## A0A087WV05 c-Myc-binding protein, Homo sapiens

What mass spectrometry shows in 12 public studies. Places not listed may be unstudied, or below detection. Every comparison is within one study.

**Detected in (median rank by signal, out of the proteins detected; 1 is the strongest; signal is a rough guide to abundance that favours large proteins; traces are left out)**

* T-ALL cells  #1400 of 7500 (1 study)
* T2 cells  #2000 of 4700 (1 study)
* osteosarcoma cells  #2600 of 7100 (1 study)
* giant cell tumor of bone cells  #2600 of 7000 (1 study)
* olfactory neuroepithelial cells  #1900 of 2900 (1 study)
* coronary artery smooth muscle cells  #2200 of 3800 (1 study)
* iPSC-derived astrocytes (Homo sapiens with JC polyomavirus)  #3100 of 7600 (1 study)
* blood platelets  #2400 of 4100 (1 study)
* bone marrow mesenchymal stem cells  #3300 of 7100 (1 study)
* osteoblasts  #3600 of 7100 (1 study)
* craniopharyngioma  #3500 of 5300 (1 study)

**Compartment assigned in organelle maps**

* cytosol  SGBS adipocytes
* nucleus  CFBE41o- cells

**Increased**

* WHO grade I meningioma tumour tissue from patients; formalin-fixed paraffin-embedded vs fresh frozen preservation: 2× (n=8)

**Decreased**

* human iPSC-derived cardiomyocytes; day 60 vs day 5 of maturation, cTnC D65A mutant: 2.2× (n=3)